Effect of amino acid and growth factor starvation on the TMEM192 lysosomal proximity proteome in human Flp-In T-REx 293 cells

TurboID fused to the lysosomal membrane protein TMEM192 was expressed in human Flp-In T-REx 293 cells to biotin-tag proteins near the cytosolic face of lysosomes. Cells starved of amino acids and growth factors in EBSS for 30 minutes were compared with cells kept in full medium. Proteins were captured on streptavidin beads after labeling. Starvation inactivates mTORC1 and is known to change which regulators are recruited to the lysosome and where lysosomes sit in the cell.

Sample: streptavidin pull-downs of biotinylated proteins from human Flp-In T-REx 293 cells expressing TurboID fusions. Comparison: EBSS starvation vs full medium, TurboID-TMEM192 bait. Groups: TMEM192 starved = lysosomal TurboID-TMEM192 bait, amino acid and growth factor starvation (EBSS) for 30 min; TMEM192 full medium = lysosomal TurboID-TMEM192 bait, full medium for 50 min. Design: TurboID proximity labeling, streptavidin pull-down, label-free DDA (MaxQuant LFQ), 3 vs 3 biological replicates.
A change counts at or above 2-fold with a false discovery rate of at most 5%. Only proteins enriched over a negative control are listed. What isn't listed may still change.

Of 1686 proteins compared, 8 were higher and 30 lower in “TMEM192 starved” than in “TMEM192 full medium”.

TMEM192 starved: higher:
Folliculin (FLCN): 5-fold, 3/3 agree, q=0.002; MKI67 FHA domain-interacting nucleolar phosphoprotein (NIFK): 4.3-fold, 2/2 agree, q=0.04; Centromere protein V (CENPV): 4.1-fold, 3/3 agree, q=0.02; Ribosome biogenesis protein BMS1 homolog (BMS1): 3.4-fold, 2/2 agree, q=0.04; Folliculin-interacting protein 2 (FNIP2): 2.4-fold, 3/3 agree, q=0.03; Folliculin-interacting protein 1 (FNIP1): 2.4-fold, 3/3 agree, q=0.03; U4/U6.U5 tri-snRNP-associated protein 1 (SART1): 2.1-fold, 3/3 agree, q=0.02; Arginine and glutamate-rich protein 1 (ARGLU1): 2.1-fold, 3/3 agree, q=0.03.

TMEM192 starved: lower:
SH3 domain-binding protein 4 (SH3BP4): 5.4-fold, 3/3 agree, q=0.02; Protein FAM171A1 (FAM171A1): 5.2-fold, 3/3 agree, q=0.02; Syntaxin-8 (STX8): 5-fold, 3/3 agree, q=0.02; Pleckstrin homology domain-containing family M member 2 (PLEKHM2): 4.6-fold, 3/3 agree, q=0.002; ADP-ribosylation factor-like protein 13B (ARL13B): 4.3-fold, 3/3 agree, q=0.004; BAR/IMD domain-containing adapter protein 2 (BAIAP2): 4.1-fold, 3/3 agree, q=0.03; Cell division cycle 5-like protein (CDC5L): 4.1-fold, 3/3 agree, q=0.03; Phosphatase and actin regulator 4 (PHACTR4): 3.8-fold, 3/3 agree, q=0.002; DmX-like protein 1 (DMXL1): 3.7-fold, 3/3 agree, q=0.03; Anion exchange protein 2 (SLC4A2): 3.6-fold, 3/3 agree, q=0.004; Cysteine protease ATG4C (ATG4C): 3.2-fold, 3/3 agree, q=0.004; Syntaxin-binding protein 5 (STXBP5): 3.1-fold, 3/3 agree, q=0.004; Serine/threonine-protein kinase N3 (PKN3): 3.1-fold, 3/3 agree, q=0.004.
BAR/IMD domain-containing adapter protein 2-like 1 (BAIAP2L1): 3.1-fold, 3/3 agree, q=0.004; Synaptobrevin homolog YKT6 (YKT6): 3-fold, 2/2 agree, q=0.04; Vesicle transport through interaction with t-SNAREs homolog 1B (VTI1B): 2.8-fold, 3/3 agree, q=0.05; Paladin (PALD1): 2.7-fold, 3/3 agree, q=0.009; BLOC-1-related complex subunit 7 (BORCS7): 2.6-fold, 3/3 agree, q=0.008; Inactive tyrosine-protein kinase PEAK1 (PEAK1): 2.5-fold, 2/2 agree, q=0.04; Protocadherin-7 (PCDH7): 2.5-fold, 3/3 agree, q=0.05; Lethal(2) giant larvae protein homolog 1 (LLGL1): 2.4-fold, 3/3 agree, q=0.02; tRNA (cytidine(32)/guanosine(34)-2'-O)-methyltransferase (FTSJ1): 2.4-fold, 3/3 agree, q=0.03; SH2 domain-containing adapter protein B (SHB): 2.2-fold, 3/3 agree, q=0.01; Tyrosine-protein phosphatase non-receptor type 23 (PTPN23): 2.1-fold, 3/3 agree, q=0.03; Syntaxin-12 (STX12): 2.1-fold, 3/3 agree, q=0.02; Trafficking protein particle complex subunit 8 (TRAPPC8): 2.1-fold, 3/3 agree, q=0.02.
BTB/POZ domain-containing adapter for CUL3-mediated RhoA degradation protein 3 (KCTD10): 2-fold, 3/3 agree, q=0.02.

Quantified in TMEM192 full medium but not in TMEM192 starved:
Target of Myb1 membrane trafficking protein (TOM1): 3/3 replicates; Tyrosine-protein kinase ABL2 (ABL2): 3/3 replicates; Rho GTPase-activating protein 39 (ARHGAP39): 3/3 replicates.

Folliculin (FLCN) and its partners FNIP1 and FNIP2 rise with starvation, in line with the known recruitment of the folliculin complex to lysosomes when amino acids are scarce. Among the decreases are PLEKHM2 and the BORC subunit BORCS7, components of the machinery that moves lysosomes toward the cell periphery, together with endosomal SNAREs such as STX8, VTI1B and YKT6. A few nuclear and nucleolar proteins, such as NIFK, CENPV and BMS1, are more likely non-specific background labeling than lysosome-associated partners.